== Ehd3, EH domain-containing protein 3, Mus musculus [Q9QXY6] ==

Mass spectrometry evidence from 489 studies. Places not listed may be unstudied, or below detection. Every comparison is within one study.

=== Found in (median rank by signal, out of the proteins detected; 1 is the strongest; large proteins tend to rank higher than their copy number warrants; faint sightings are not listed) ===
- glomerular endothelial cells | #3 of 4000 (1 study)
- liver endothelial cells | #4 of 4100 (1 study)
- kidney glomerulus | #10 of 8800 (1 study)
- glomeruli | #19 of 9700 (1 study)
- liver sinusoidal endothelial cells | #25 of 6500 (1 study)
- nucleus pulposus | #62 of 4300 (1 study)
- glomerulus | #64 of 4100 (4 studies, 13 to 230)
- mesangial cells | #89 of 3500 (1 study)
- cultured hippocampal neurons | #280 of 4400 (1 study)
- cardiac endothelial cells | #220 of 2100 (1 study)
- midbrain | #370 of 5100 (1 study)
- thoracic aorta | #480 of 7900 (1 study)
- hippocampal graft (Homo sapiens with Mus musculus) | #530 of 7600 (1 study)
- prefrontal cortex | #490 of 5600 (4 studies, 350 to 590)
- cortex | #400 of 3400 (4 studies, 310 to 950)
- peripheral nerve | #380 of 2900 (1 study)
- primary neurons | #670 of 9200 (1 study)
- hippocampal neurons | #610 of 7300 (2 studies, 590 to 640)
- liver-recruited macrophages | #500 of 4600 (1 study)
- visceral adipose tissue | #610 of 6300 (2 studies, 290 to 930)
- medial prefrontal cortex | #380 of 2400 (1 study)
- cardiomyocytes | #580 of 5500 (1 study)
- hypothalamus | #500 of 3900 (9 studies, middle half 480 to 660)
- hippocampus | #510 of 4100 (48 studies, middle half 390 to 660)
- striatum | #570 of 4900 (10 studies, middle half 480 to 710)
- mixed forebrain culture | #480 of 3300 (1 study)
- corpus callosum | #610 of 5100 (2 studies, 380 to 840)
- subcutaneous adipose tissue | #700 of 6200 (2 studies, 360 to 1000)
- cerebral cortex | #610 of 4500 (15 studies, middle half 470 to 800)
- thalamus | #660 of 5200 (2 studies, 530 to 780)
- brain | #620 of 4400 (43 studies, middle half 440 to 850)
- activated B cells | #890 of 7800 (2 studies, 780 to 990)
- periodontal ligament | #230 of 500 (1 study)
- kidney tubules | #880 of 6100 (2 studies, 820 to 950)
- naive CD4+ T cells | #680 of 3500 (4 studies, 530 to 960)
- frontal cortex | #840 of 4200 (3 studies, 610 to 990)
- caudate putamen | #490 of 1500 (1 study)
- neural retina | #1000 of 6200 (2 studies, 1000 to 1100)
- liver | #900 of 4500 (87 studies, middle half 750 to 1100)
- ventral mesencephalon | #520 of 1500 (1 study)
- forebrain | #940 of 4700 (2 studies, 500 to 1400)
- kidney (Mus musculus with Mouse kidney parvovirus) | #650 of 2100 (1 study)
- medial forebrain bundle | #550 of 1500 (1 study)
- hippocampal CA pyramidal cell layer | #890 of 3800 (1 study)
- spleen T cells | #850 of 3300 (1 study)
- activated CD4+ T cells | #1000 of 4600 (2 studies, 720 to 1300)
- kidney | #1000 of 4800 (28 studies, middle half 910 to 1200)
- dentate gyrus granule cell layer | #920 of 3700 (1 study)
- motor cortex | #680 of 2100 (1 study)
- nucleus accumbens | #620 of 1700 (4 studies, 350 to 830)
- hippocampal slice culture | #640 of 1700 (1 study)
- ventral tegmental area | #890 of 3200 (1 study)
- brainstem | #1100 of 5000 (2 studies, 890 to 1300)
- sciatic nerve | #980 of 3900 (4 studies, 540 to 1100)
- MII oocytes | #1200 of 5200 (2 studies, 640 to 1700)
- spinal cord | #930 of 3300 (5 studies, 320 to 1300)
- late 2-cell embryo | #1200 of 5200 (2 studies, 740 to 1600)
- bone marrow inflammatory monocytes | #1300 of 6700 (1 study)
- B16-F10 cells | #1400 of 7400 (1 study)
- naive CD8+ T cells | #1100 of 4700 (2 studies, 1100 to 1200)
- T cells | #1200 of 5100 (4 studies, 750 to 1600)
- brown adipose tissue | #1300 of 5400 (4 studies, 560 to 1800)
- late 1-cell embryo | #1300 of 5200 (2 studies, 730 to 1800)
- colon | #1600 of 8800 (3 studies, 900 to 3000)
- dentate gyrus | #1100 of 3800 (2 studies, 610 to 1500)
- blood myeloid cells | #1400 of 6000 (1 study)
- CD4+ T cells | #1400 of 6600 (8 studies, middle half 950 to 1800)
- dorsal root ganglion | #1500 of 6600 (2 studies, 1400 to 1600)
- cochlea | #650 of 1300 (1 study)
- CD8+ T cells | #1500 of 6800 (11 studies, middle half 1000 to 2300)
- muscle | #1100 of 3500 (1 study)
- olfactory bulb | #1100 of 3600 (3 studies, 950 to 1200)
- fetal liver HSPCs | #1200 of 3800 (1 study)
- granulosa cells | #1100 of 3200 (1 study)
- retina | #1300 of 4500 (11 studies, middle half 1100 to 1600)
- kidney cortex | #820 of 1700 (1 study)
- epididymal white adipose tissue | #1400 of 4600 (4 studies, 890 to 1700)
- pancreatic islets | #1700 of 7200 (4 studies, 900 to 1900)
- circle of Willis | #1300 of 4000 (1 study)
- submandibular gland | #1300 of 3900 (1 study)
- B16 cells | #1500 of 5600 (1 study)
- Purkinje cells | #1100 of 2600 (1 study)
- splenic CD4+ T cells | #850 of 1700 (1 study)
- gastrocnemius muscle | #1200 of 3500 (2 studies, 1200 to 1300)
- quadriceps muscle | #1400 of 4200 (2 studies, 630 to 2100)
- podocytes | #1600 of 5500 (2 studies, 230 to 2900)
- astrocytes | #1800 of 6800 (2 studies, 1200 to 2400)
- spleen | #1700 of 6300 (12 studies, middle half 1100 to 2100)
- lung | #1700 of 5700 (19 studies, middle half 1400 to 2300)
- cortical neurons | #1600 of 4800 (6 studies, 400 to 3300)
- activated splenocytes | #1600 of 5000 (1 study)
- cerebellum | #1400 of 3600 (11 studies, middle half 1000 to 1500)
- NCU10K cells | #1400 of 3600 (1 study)
- C2C12 cells | #1800 of 6100 (2 studies, 440 to 3200)
- cortico-hippocampal neurons | #1500 of 3800 (1 study)
- adipose tissue | #2000 of 6500 (1 study)
- thymus | #2200 of 7800 (3 studies, 750 to 3600)
- testis | #2200 of 7800 (4 studies, 330 to 5700)
- tendon | #1400 of 3000 (2 studies, 690 to 2200)
- ovary | #2000 of 5900 (1 study)
- MIN6 cells | #2400 of 8300 (1 study)
- primary hepatocytes | #1900 of 4900 (2 studies, 1500 to 2300)
- hematopoietic progenitor cells | #2200 of 6600 (1 study)
- abscess interface (Mus musculus with Staphylococcus aureus) | #1300 of 2200 (1 study)
- hepatocytes | #1700 of 3900 (5 studies, 780 to 2600)
- calvarial osteoblasts | #1900 of 4800 (1 study)
- γδT17 cells | #2200 of 6100 (1 study)
- neuroblastoma tumor | #2600 of 8200 (2 studies, 1700 to 3400)
- cytotoxic T cells | #2300 of 6700 (4 studies, 1900 to 3700)
- forebrain excitatory neurons | #1900 of 4700 (1 study)
- brain endothelial cells | #2000 of 4900 (4 studies, 1200 to 2300)
- heart | #1900 of 4300 (6 studies, 1400 to 3100)
- aorta | #1900 of 4400 (3 studies, 810 to 2700)
- reticulocytes | #1300 of 2000 (1 study)
- subcutaneous white adipose tissue | #2400 of 5900 (2 studies, 1300 to 3400)
- ear dermis | #1400 of 2000 (1 study)
- skeletal muscle | #2100 of 4600 (3 studies, 780 to 3200)
- mini-oocytes | #2400 of 6000 (1 study)
- Th2 cells | #2600 of 7100 (1 study)
- spleen B cells | #2500 of 5900 (2 studies, 1300 to 3600)
- gonadal adipose tissue | #2600 of 6400 (1 study)
- NIH-3T3 cells | #2600 of 6200 (2 studies, 1600 to 3600)
- femur | #2600 of 6200 (1 study)
- full-grown oocytes | #2100 of 3800 (2 studies, 1800 to 2300)
- oocytes and preimplantation embryos | #1700 of 2600 (1 study)
- jejunum | #3000 of 7600 (2 studies, 1300 to 4600)
- gonadal white adipocytes | #3000 of 7600 (1 study)
- lung fibroblasts | #2900 of 7100 (1 study)
- cerebrospinal fluid | #1800 of 2800 (1 study)
- lung tumor | #2500 of 5000 (2 studies, 1800 to 3100)
- sperm | #2300 of 4200 (1 study)
- oocytes | #2100 of 3600 (4 studies, 1200 to 2400)
- right atrium | #2600 of 5500 (2 studies, 1900 to 3400)
- heart left ventricle | #2600 of 5100 (1 study)
- mammary xenograft tumor (Homo sapiens with Mus musculus) | #3200 of 8100 (1 study)
- marginal zone B cells | #2600 of 4900 (1 study)
- splenic marginal zone B cells | #2600 of 4900 (1 study)
- sublingual gland | #2300 of 3900 (1 study)
- right ventricle | #2600 of 5000 (2 studies, 1800 to 3500)
- bone marrow | #3000 of 6200 (3 studies, 710 to 3000)
- colon (Mus musculus with Citrobacter rodentium) | #2600 of 4700 (1 study)
- calvaria | #2600 of 4600 (1 study)
- pelvis | #3000 of 6100 (1 study)
- small intestine | #2800 of 5200 (1 study)
- cancer-associated fibroblasts | #2900 of 5500 (1 study)
- forearm bone | #3200 of 6400 (1 study)
- muscle-tendon junction | #2400 of 3400 (1 study)
- cortical astrocytes | #3300 of 6500 (1 study)
- peritoneal macrophages | #3500 of 6800 (1 study)
- embryonic stem cells | #3200 of 5700 (3 studies, 800 to 4100)
- T-cell blasts | #2800 of 4100 (1 study)
- cortical neurons (Mus musculus with West Nile virus) | #3100 of 4800 (1 study)
- B cells | #3500 of 6000 (1 study)
- neocortex | #3300 of 5100 (1 study)
- peritoneal mast cells | #3200 of 4700 (1 study)
- splenic red pulp macrophages | #3800 of 6400 (1 study)
- large intestine | #4200 of 7300 (1 study)
- ileum | #4000 of 6100 (1 study)
- fibroblasts | #4600 of 7900 (1 study)
- stomach | #4700 of 7700 (3 studies, 3000 to 5500)
- lymph node T cells | #4600 of 7000 (1 study)
- cultured microglia | #4800 of 7000 (1 study)
- intestine | #5300 of 7800 (2 studies, 5000 to 5600)

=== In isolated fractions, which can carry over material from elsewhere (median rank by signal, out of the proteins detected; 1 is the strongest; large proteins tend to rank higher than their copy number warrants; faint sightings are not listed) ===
- 67NR cells, extracellular vesicles | #26 of 510 (1 study)
- Melan-A cells, extracellular vesicles | #66 of 830 (1 study)
- pancreatic ductal adenocarcinoma cells, integrin adhesion complexes | #68 of 420 (1 study)
- T cells, extracellular vesicles | #85 of 620 (1 study)
- cytotoxic T cells, extracellular vesicles | #130 of 1100 (2 studies)
- cultured cancer cell lines, extracellular vesicles | #150 of 1400 (1 study)
- hippocampus, FACS-sorted mossy fiber synaptosomes | #220 of 2400 (1 study)
- brain, synaptoneurosomes | #310 of 4300 (1 study)
- brain, myelin | #160 of 1100 (2 studies, 140 to 190)
- cerebral cortex, synaptoneurosomes | #360 of 5500 (2 studies, 220 to 500)
- kidney, nuclear extract | #460 of 7200 (1 study)
- T-cell blasts, T-cell immunological synaptosomes | #330 of 3300 (1 study)
- striatum, synaptosomes | #510 of 7800 (1 study)
- brain and spinal cord, myelin | #380 of 4400 (1 study)
- liver, extracellular matrix | #310 of 2800 (1 study)
- C2C12 cells, extracellular vesicles | #140 of 540 (1 study)
- liver, post-nuclear supernatant | #370 of 3800 (1 study)
- K7M2 cells, extracellular vesicles | #160 of 700 (1 study)
- brain, synaptic vesicles | #380 of 3100 (1 study)
- liver, nuclear extract | #540 of 6500 (1 study)
- MC3T3-E1 osteoblasts, extracellular vesicles | #180 of 650 (1 study)
- liver, cytoplasm | #620 of 6600 (1 study)
- hippocampus, P2 membrane fraction | #410 of 2900 (1 study)
- cerebral cortex, synaptosomes | #620 of 6400 (2 studies, 520 to 720)
- hippocampus, cytosol | #690 of 7800 (1 study)
- brain endothelial cells, extracellular vesicles | #550 of 4900 (1 study)
- cortical neuron neurites, neurites | #540 of 4500 (1 study)
- synaptosomes | #410 of 2300 (2 studies, 400 to 420)
- brain, mitochondria | #430 of 2500 (2 studies, 300 to 570)
- B16-F10 cells, extracellular vesicles | #340 of 1400 (2 studies, 220 to 450)
- striatum synaptosomes, synaptosomes | #460 of 2500 (1 study)
- hippocampus, synaptosomes | #600 of 3900 (6 studies, 350 to 840)
- E0771 LM2 cells, plasma membrane | #560 of 3300 (1 study)
- brain, membranes | #660 of 4000 (2 studies, 530 to 800)
- lung, nuclear extract | #940 of 7400 (1 study)
- T-cell blasts, exosomes | #620 of 3100 (1 study)
- lung, extracellular vesicles | #590 of 2600 (1 study)
- cerebral cortex, cytosol | #1100 of 8200 (1 study)
- striatum, synaptic membranes | #620 of 2400 (1 study)
- brain, extracellular vesicles | #690 of 2900 (2 studies, 460 to 920)
- liver, nucleus | #780 of 2800 (1 study)
- frontal cortex, synaptosomes | #780 of 2800 (1 study)
- cortical neuron soma, soma | #1100 of 5800 (1 study)
- brain microvessels, microvascular fragments | #1400 of 9100 (1 study)
- gonadal white adipocytes, culture medium | #1400 of 6900 (1 study)
- inferior colliculus, synaptosome-enriched P2 fraction | #1200 of 4700 (1 study)

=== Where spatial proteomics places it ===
- cytoplasm | liver

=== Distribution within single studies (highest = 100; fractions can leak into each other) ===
- glomerular endothelial cells 100, mesangial cells 9, podocytes 3
- lung 100, kidney 63, spleen 44, thymus 42
- brain 100, kidney 71, liver 70, lung 42, down to heart 7
- sciatic nerve 100, dorsal spinal cord 99, dorsal root ganglion 74, paw skin 13
- fractions of 4T1 cells: small extracellular vesicles 100, large extracellular vesicles 20, blebbisomes 11, 2800 g pellet 8, down to motile vesicles 8

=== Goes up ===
- TLR9 ligand added vs none, in Rock1 knockout B cells stimulated with anti-IgM and anti-CD40 [splenic CD23+ B cells from mice, purified and stimulated in vitro]: 1.4-fold (n=4)
- anti-IgM (40 h) vs naive [B cells purified from lymph nodes of adult C57BL/6 mice]: 1.6-fold (n=3)
- 4 weeks vs 1 week of age [brain of C57BL/6J mice]: 2.3-fold (n=9)
- germline Ucp1 knockout vs wild type [brown adipose tissue of adult mice]: 1.5-fold (n=8)
- Zbed6 knockout vs wild type [C2C12 mouse myoblast cells]: 1.7-fold
- Elp3 knockout vs control, both DMSO [mouse EPP2 pancreatic cancer cells with doxycycline-induced Cas9]: 3.2-fold (n=5)
- Elp3 knockout vs control, both with 50 nM rapamycin [mouse EPP2 pancreatic cancer cells with doxycycline-induced Cas9]: 3.2-fold (n=5)
- 4 weeks vs 1 week of age [kidney of C57BL/6J mice]: 2-fold (n=10)
- p62 T352A knock-in vs p62 wild type, both with hepatocyte Atg7 knockout [cytoplasmic fraction of livers from 3-month-old C57BL/6 mice]: 1.6-fold
- 450 mOsm/l medium vs 350 mOsm/l control, both at 37 °C [quiescent primary lung fibroblasts from mice, grown to confluence in culture]: 1.5-fold (n=2)
- 32 °C vs 37 °C, both in 350 mOsm/l medium [quiescent primary lung fibroblasts from mice, grown to confluence in culture]: 1.5-fold (n=2)
- Neisseria OMVs (50 µg/mL, 24 h) vs PBS [mouse macrophages in culture]: 3.6-fold (n=3)
- day 21 vs day 7 of osteogenic differentiation [matrix vesicles isolated from extracellular matrix of MC3T3-E1 mouse osteoblast cultures]: 2.1-fold (n=3)
- P0 vs E17 [neocortex lysate of CD-1 mice]: 2-fold (n=3)
- postnatal day 5 vs day 2 [oocytes isolated from mouse ovaries]: 1.6-fold (n=6)
- 4 weeks vs 1 week of age [spleen of C57BL/6J mice]: 1.8-fold (n=10)

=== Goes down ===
- LPS + IL-4 stimulation vs naive [primary B cells from mouse lymph nodes, activated in culture]: 3.3-fold (n=3)
- anti-CD40 + IL-4 (40 h) vs naive [B cells purified from lymph nodes of adult C57BL/6 mice]: 1.8-fold (n=3)
- methyl beta-cyclodextrin (24 h) vs vehicle [membrane fraction of bone marrow cells from INR leukemic mice cultured ex vivo]: 2.1-fold (n=3)
- 12 weeks high-fat diet vs chow diet, in wild type [brown adipose tissue of mice]: 1.4-fold (n=4)
- CD3/CD28 stimulation for 48 h vs not stimulated, Foxk1 knockout [CD8+ T cells from wild-type mice]: 2.2-fold (n=4)
- 4 weeks high-fat diet then 4 weeks chow vs 8 weeks regular chow [epididymal visceral white adipose tissue of mice]: 14-fold (n=5)
- Becn1 knockout vs wild type, E16.5 [sorted Lin-Sca1+c-Kit+ hematopoietic stem and progenitor cells from E16.5 fetal liver of mice]: 7.8-fold (n=3)
- Slc6a6 (TauT) knockout vs wild type [Lin-negative leukemia stem cells sorted from spleens of leukemic mice]: 2.9-fold (n=5)
- CCl4 vs olive oil control [liver of male C57BL/6 mice]: 1.3-fold (n=3)
- hepatocyte Tsc1 knockout with RagA GTP vs wild type [livers of adult female mice after 24 h fasting]: 2-fold (n=4)
- hepatocyte-specific Atg7 knockout vs control [cytoplasmic fraction of livers from 3-month-old C57BL/6 mice]: 1.7-fold
- hepatocyte Atg7 knockout with p62 S351A vs control [cytoplasmic fraction of livers from 3-month-old C57BL/6 mice]: 1.5-fold
- 24 h activation with anti-CD3/CD28 vs resting, young mice [naive CD4+ T cells purified from spleens of mice]: 1.6-fold (n=3)
- 24 h 2D culture of primary hepatocytes vs whole liver [primary hepatocytes isolated from liver of adult male C57BL/6NTac mice and 2D-cultured vs liver of adult male C57BL/6NTac mice]: 3.2-fold (n=8)
- glutamatergic neuron-specific Fbxo7 knockout vs wild type [synaptic membrane fraction from striatum of mice]: 1.6-fold (n=3)

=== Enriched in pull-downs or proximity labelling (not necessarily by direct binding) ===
- APEX2 labeling vs APEX2-negative control [streptavidin pull-downs from medial forebrain bundle of adult mice with APEX2 expressed in dopaminergic neurons]: quantified only in MFB APEX2 (n=4)
- APEX2 labeling vs APEX2-negative control [streptavidin pull-downs from ventral midbrain of adult mice with APEX2 expressed in dopaminergic neurons]: 5-fold (n=4)

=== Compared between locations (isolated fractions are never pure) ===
- MoVes vs small EVs [extracellular vesicles from mouse 4T1 breast cancer cells]: 11-fold lower (n=3)
- MoVes vs large EVs [extracellular vesicles from mouse 4T1 breast cancer cells]: 2.7-fold lower (n=3)
- isolated brain endothelial cells vs full brain tissue [Mus musculus]: 2.7-fold lower (n=4)
- cerebellum vs frontal cortex [Mus musculus]: 1.8-fold lower (n=8)
- GFP-positive interneurons vs GFP-negative cells, both sham [Mus musculus]: 1.9-fold higher (n=6)
- kidney vs liver, ZT10 [Mus musculus nuclear extract]: 1.6-fold lower (n=3)
- lung vs liver, ZT7 [Mus musculus nuclear extract]: 1.9-fold lower (n=3)
- lung vs liver, ZT10 [Mus musculus nuclear extract]: 2-fold lower (n=3)
- mesangial cells vs endothelial cells [Mus musculus]: 11-fold lower (n=5)
- pDC vs cDC2 [Mus musculus]: 1.9-fold lower (n=4)
- podocytes vs endothelial cells [Mus musculus]: 30-fold lower (n=5)
- TIS vs parental cell lysate [Mus musculus T-cell blasts]: 58-fold higher (n=3)
- exosomes vs parental cell lysate [Mus musculus T-cell blasts]: 36-fold higher (n=3)
- TIS vs parental cell lysate [Mus musculus T-cell blasts]: 37-fold higher (n=3)
- exosomes vs parental cell lysate [Mus musculus T-cell blasts]: 64-fold higher (n=3)